Pseudomonas brenneri proteins in the matrix of mixed biofilms with Bacillus thuringiensis strain K2

Pseudomonas brenneri was grown together with Bacillus thuringiensis strain K2 as a mixed-species biofilm. Both are wastewater isolates. The shared extracellular matrix was extracted with formaldehyde and sodium hydroxide, and proteins were matched to the P. brenneri genome, so this list covers only the Pseudomonas contribution.

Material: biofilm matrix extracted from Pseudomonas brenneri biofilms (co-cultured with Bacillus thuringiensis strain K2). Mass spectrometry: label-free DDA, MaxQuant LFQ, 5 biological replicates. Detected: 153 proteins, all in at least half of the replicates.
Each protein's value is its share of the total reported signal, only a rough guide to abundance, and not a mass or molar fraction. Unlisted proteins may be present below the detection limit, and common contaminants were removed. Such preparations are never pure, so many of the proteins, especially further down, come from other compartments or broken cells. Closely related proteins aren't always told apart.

id	protein name	share (%)	detected in
BFEJIKAD_04148	Outer membrane porin F	13	5/5
BFEJIKAD_01445	Cold shock protein CapB	7.9	5/5
BFEJIKAD_02374	DNA-binding protein HU-beta	7.2	5/5
BFEJIKAD_02092	Cold shock protein CapB	7	5/5
BFEJIKAD_04442	Major cold shock protein CspA	4.3	5/5
BFEJIKAD_04240	Acyl carrier protein	3.8	5/5
BFEJIKAD_00093	Phosphate-binding protein PstS	2.8	5/5
BFEJIKAD_01766	hypothetical protein	2.1	5/5
BFEJIKAD_05509	Protein YceI	1.6	5/5
BFEJIKAD_04724	DNA-binding protein HRm	1.4	5/5
BFEJIKAD_05008	50S ribosomal protein L21	1.3	5/5
BFEJIKAD_04404	Superoxide dismutase	1.2	5/5
BFEJIKAD_05250	50S ribosomal protein L24	1.1	5/5
BFEJIKAD_01291	Nucleoside diphosphate kinase	1.1	5/5
BFEJIKAD_05247	30S ribosomal protein S8	1.1	5/5
BFEJIKAD_05259	50S ribosomal protein L23	1.1	5/5
BFEJIKAD_01123	50S ribosomal protein L25	1.1	5/5
BFEJIKAD_05256	50S ribosomal protein L22	0.99	5/5
BFEJIKAD_05269	50S ribosomal protein L7/L12	0.96	5/5
BFEJIKAD_01023	hypothetical protein	0.94	5/5
BFEJIKAD_05252	30S ribosomal protein S17	0.94	5/5
BFEJIKAD_01414	Elongation factor Ts	0.91	5/5
BFEJIKAD_00240	ATP synthase subunit beta	0.89	5/5
BFEJIKAD_05245	50S ribosomal protein L18	0.86	5/5
BFEJIKAD_05271	50S ribosomal protein L1	0.82	5/5
BFEJIKAD_04560	10 kDa chaperonin	0.8	5/5
BFEJIKAD_05246	50S ribosomal protein L6	0.8	5/5
BFEJIKAD_00793	Azurin	0.8	5/5
BFEJIKAD_04899	50S ribosomal protein L13	0.74	5/5
BFEJIKAD_05272	50S ribosomal protein L11	0.74	5/5
BFEJIKAD_00781	50S ribosomal protein L9	0.73	5/5
BFEJIKAD_00018	50S ribosomal protein L33	0.69	5/5
BFEJIKAD_05238	30S ribosomal protein S4	0.64	5/5
BFEJIKAD_04559	60 kDa chaperonin	0.61	5/5
BFEJIKAD_05236	50S ribosomal protein L17	0.59	5/5
BFEJIKAD_05262	30S ribosomal protein S10	0.57	5/5
BFEJIKAD_05263	Elongation factor Tu-A	0.57	5/5
BFEJIKAD_04244	50S ribosomal protein L32	0.57	5/5
BFEJIKAD_05242	50S ribosomal protein L15	0.56	5/5
BFEJIKAD_05007	50S ribosomal protein L27	0.55	5/5
BFEJIKAD_03121	Thiol peroxidase	0.55	4/5
BFEJIKAD_00779	30S ribosomal protein S18	0.54	5/5
BFEJIKAD_05244	30S ribosomal protein S5	0.54	5/5
BFEJIKAD_01866	Succinate--CoA ligase	0.5	5/5
BFEJIKAD_05609	hypothetical protein	0.48	5/5
BFEJIKAD_01021	30S ribosomal protein S15	0.48	5/5
BFEJIKAD_05257	30S ribosomal protein S19	0.48	5/5
BFEJIKAD_05249	50S ribosomal protein L5	0.46	5/5
BFEJIKAD_05265	30S ribosomal protein S7	0.46	5/5
BFEJIKAD_01001	Chaperone protein DnaK	0.45	5/5
BFEJIKAD_05136	Inorganic pyrophosphatase	0.44	5/5
BFEJIKAD_03602	Translation initiation factor IF-1	0.42	4/5
BFEJIKAD_04641	Glutamate/aspartate import solute-binding protein	0.41	5/5
BFEJIKAD_02097	50S ribosomal protein L20	0.4	5/5
BFEJIKAD_00242	ATP synthase subunit alpha	0.4	5/5
BFEJIKAD_01052	Ketol-acid reductoisomerase (NADP(+))	0.39	5/5
BFEJIKAD_05254	50S ribosomal protein L16	0.39	5/5
BFEJIKAD_04467	DNA protection during starvation protein 2	0.37	5/5
BFEJIKAD_00036	2-iminobutanoate/2-iminopropanoate deaminase	0.35	5/5
BFEJIKAD_05248	30S ribosomal protein S14	0.33	5/5
BFEJIKAD_05675	Thioredoxin 1	0.32	5/5
BFEJIKAD_01421	Outer membrane protein assembly factor BamA	0.32	4/5
BFEJIKAD_02929	hypothetical protein	0.31	5/5
BFEJIKAD_01865	Succinate--CoA ligase	0.3	5/5
BFEJIKAD_05240	30S ribosomal protein S13	0.3	5/5
BFEJIKAD_04222	Electron transfer flavoprotein subunit beta	0.29	5/5
BFEJIKAD_03453	Peptidyl-prolyl cis-trans isomerase C	0.29	5/5
BFEJIKAD_01864	Dihydrolipoyl dehydrogenase	0.29	5/5
BFEJIKAD_05182	Outer membrane protein W	0.28	5/5
BFEJIKAD_00516	Potassium binding protein Kbp	0.28	5/5
BFEJIKAD_00391	Plastocyanin	0.28	5/5
BFEJIKAD_05251	50S ribosomal protein L14	0.28	5/5
BFEJIKAD_01022	Polyribonucleotide nucleotidyltransferase	0.28	5/5
BFEJIKAD_05261	50S ribosomal protein L3	0.27	5/5
BFEJIKAD_05260	50S ribosomal protein L4	0.27	5/5
BFEJIKAD_05334	30S ribosomal protein S21	0.26	3/5
BFEJIKAD_05255	30S ribosomal protein S3	0.25	5/5
BFEJIKAD_05270	50S ribosomal protein L10	0.25	5/5
BFEJIKAD_01343	50S ribosomal protein L19	0.24	5/5
BFEJIKAD_03641	Peptidyl-prolyl cis-trans isomerase cyp18	0.23	4/5
BFEJIKAD_04433	Ornithine carbamoyltransferase, catabolic	0.23	4/5
BFEJIKAD_02370	Trigger factor	0.23	5/5
BFEJIKAD_04898	30S ribosomal protein S9	0.23	5/5
BFEJIKAD_05428	hypothetical protein	0.22	5/5
BFEJIKAD_01413	30S ribosomal protein S2	0.22	5/5
BFEJIKAD_00549	ABC transporter arginine-binding protein 1	0.22	5/5
BFEJIKAD_00131	hypothetical protein	0.22	3/5
BFEJIKAD_00063	Protein hcp1	0.22	4/5
BFEJIKAD_03928	30S ribosomal protein S1	0.22	5/5
BFEJIKAD_04221	Electron transfer flavoprotein subunit alpha	0.22	5/5
BFEJIKAD_04323	Lysine/arginine/ornithine-binding periplasmic protein	0.21	5/5
BFEJIKAD_00778	30S ribosomal protein S6	0.21	5/5
BFEJIKAD_01484	Leucine-, isoleucine-, valine-, threonine-, and alanine-binding protein	0.2	5/5
BFEJIKAD_03822	Pyrimidine/purine nucleoside phosphorylase	0.19	4/5
BFEJIKAD_01378	Peptidoglycan-associated lipoprotein	0.18	5/5
BFEJIKAD_02849	Molybdate-binding protein ModA	0.18	4/5
BFEJIKAD_05722	Transcriptional regulator SutA	0.17	5/5
BFEJIKAD_05243	50S ribosomal protein L30	0.16	5/5
BFEJIKAD_01000	Protein GrpE	0.16	5/5
BFEJIKAD_03867	Elongation factor P	0.15	3/5
BFEJIKAD_05003	30S ribosomal protein S20	0.15	5/5
BFEJIKAD_04629	Bacterioferritin	0.15	5/5
BFEJIKAD_01422	hypothetical protein	0.14	5/5
BFEJIKAD_05625	Putrescine-binding periplasmic protein SpuD	0.14	5/5
BFEJIKAD_05239	30S ribosomal protein S11	0.13	5/5
BFEJIKAD_00626	L-cystine-binding protein FliY	0.13	5/5
BFEJIKAD_05638	Porin-like protein NicP	0.13	5/5
BFEJIKAD_05237	DNA-directed RNA polymerase subunit alpha	0.13	5/5
BFEJIKAD_05653	putative binding protein component of ABC iron transporter	0.13	4/5
BFEJIKAD_01952	Malate:quinone oxidoreductase	0.12	5/5
BFEJIKAD_00239	ATP synthase epsilon chain	0.12	5/5
BFEJIKAD_05253	50S ribosomal protein L29	0.12	4/5
BFEJIKAD_00342	Thiol:disulfide interchange protein DsbA	0.12	4/5
BFEJIKAD_04652	5-aminovalerate aminotransferase DavT	0.11	5/5
BFEJIKAD_00655	NADP-dependent malic enzyme	0.11	5/5
BFEJIKAD_02082	Ribose import binding protein RbsB	0.11	5/5
BFEJIKAD_03947	hypothetical protein	0.11	5/5
BFEJIKAD_00470	Methionine-binding lipoprotein MetQ	0.1	4/5
BFEJIKAD_05491	Phosphoglycerate kinase	0.1	5/5
BFEJIKAD_04627	Alkyl hydroperoxide reductase C	0.099	5/5
BFEJIKAD_04432	Arginine deiminase	0.097	5/5
BFEJIKAD_05264	Elongation factor G 1	0.095	4/5
BFEJIKAD_04909	hypothetical protein	0.093	4/5
BFEJIKAD_00531	Porin D	0.09	5/5
BFEJIKAD_05234	Bacterioferritin	0.088	5/5
BFEJIKAD_02861	UTP--glucose-1-phosphate uridylyltransferase	0.086	5/5
BFEJIKAD_00019	50S ribosomal protein L28	0.085	4/5
BFEJIKAD_00327	Methionine-binding lipoprotein MetQ	0.081	5/5
BFEJIKAD_01416	Ribosome-recycling factor	0.08	5/5
BFEJIKAD_01676	Porin O	0.075	4/5
BFEJIKAD_02095	Translation initiation factor IF-3	0.072	4/5
BFEJIKAD_05258	50S ribosomal protein L2	0.07	3/5
BFEJIKAD_01393	hypothetical protein	0.069	5/5
BFEJIKAD_01433	Enolase	0.063	4/5
BFEJIKAD_05231	Single-stranded DNA-binding protein	0.063	3/5
BFEJIKAD_00770	Adenylosuccinate synthetase	0.059	5/5
BFEJIKAD_00490	L-cystine-binding protein FliY	0.055	5/5
BFEJIKAD_04397	putative sugar-binding periplasmic protein	0.05	5/5
BFEJIKAD_00100	N5-carboxyaminoimidazole ribonucleotide mutase	0.05	4/5
BFEJIKAD_05168	6,7-dimethyl-8-ribityllumazine synthase	0.049	5/5
BFEJIKAD_04241	3-oxoacyl-[acyl-carrier-protein] reductase FabG	0.048	3/5
BFEJIKAD_01872	Chaperone protein HtpG	0.044	5/5
BFEJIKAD_00841	hypothetical protein	0.043	3/5
BFEJIKAD_01957	Enoyl-[acyl-carrier-protein] reductase	0.043	5/5
BFEJIKAD_05488	Fructose-bisphosphate aldolase	0.04	3/5
BFEJIKAD_01161	Glucosaminate ammonia-lyase	0.04	5/5
BFEJIKAD_05268	DNA-directed RNA polymerase subunit beta	0.04	4/5
BFEJIKAD_04344	Glycerophosphodiester phosphodiesterase	0.04	4/5
BFEJIKAD_00592	Glutamine synthetase	0.036	4/5
BFEJIKAD_02081	Glutaminase-asparaginase	0.033	3/5
BFEJIKAD_05674	Transcription termination factor Rho	0.025	4/5
BFEJIKAD_01680	Peptidyl-prolyl cis-trans isomerase A	0.024	3/5
BFEJIKAD_05552	hypothetical protein	0.019	3/5

Outer membrane porin F, cold shock proteins and the nucleoid protein HU-beta head the list, followed by many ribosomal proteins and translation factors, so cytoplasmic material from the Pseudomonas cells is abundant in the matrix extract. Bacillus proteins in the same biofilm are not included here.